## Pseudomonas aeruginosa YCII-related domain-containing protein (PA14_46770)

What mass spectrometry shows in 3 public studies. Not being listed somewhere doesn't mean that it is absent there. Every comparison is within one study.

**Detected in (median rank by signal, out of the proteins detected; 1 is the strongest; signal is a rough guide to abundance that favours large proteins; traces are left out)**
  pellicle biofilm; rank 800 of 1800 (1 study)
  cultured cells; rank 1900 of 3300 (2 studies, 900 to 2800)

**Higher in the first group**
  transition to carbon starvation (immediately after switch) vs 48 h nitrogen starvation [Pseudomonas aeruginosa UCBPP-PA14 cells in MOPS minimal medium]: 2.2-fold (n=4)
  24 h carbon starvation (after nitrogen starvation) vs 48 h nitrogen starvation [Pseudomonas aeruginosa UCBPP-PA14 cells in MOPS minimal medium]: 3.9-fold (n=4)
  6 h vs 1 h of growth [Pseudomonas aeruginosa PA14 liquid cultures]: 1.8-fold (n=4)
  10 h vs 1 h of growth [Pseudomonas aeruginosa PA14 liquid cultures]: 3.7-fold (n=4)

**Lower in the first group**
  3 h vs 1 h of growth [Pseudomonas aeruginosa PA14 liquid cultures]: 1.7-fold (n=4)